**BP3750 S-formylglutathione hydrolase, Bordetella pertussis [Q7VT07]**

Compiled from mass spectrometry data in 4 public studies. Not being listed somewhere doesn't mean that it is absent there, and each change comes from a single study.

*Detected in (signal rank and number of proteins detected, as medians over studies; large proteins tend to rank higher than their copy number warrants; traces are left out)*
  cultured cells: no. 700 of 1500 (3 studies, 350 to 770)

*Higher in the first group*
  JN1 rplN 5'-UTR mutant vs wild type, in Bordetella pertussis Tohama I bacterial cells grown in Stainer-Scholte medium: 2.4x (n=3)
  50 mM MgSO4 modulating conditions vs non-modulating conditions, in wild type, in Bordetella pertussis Tohama I cells grown in Stainer-Scholte medium: 1.7x (n=5)

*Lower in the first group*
  hfq deletion vs wild type, both in iron-depleted medium, in Bordetella pertussis Tohama I cultured in Steiner-Scholte medium: quantified only in WT iron-depleted (n=4)
  iron-depleted vs iron-replete medium, hfq mutant, in Bordetella pertussis Tohama I cultured in Steiner-Scholte medium: quantified only in hfq mutant iron-replete (n=4)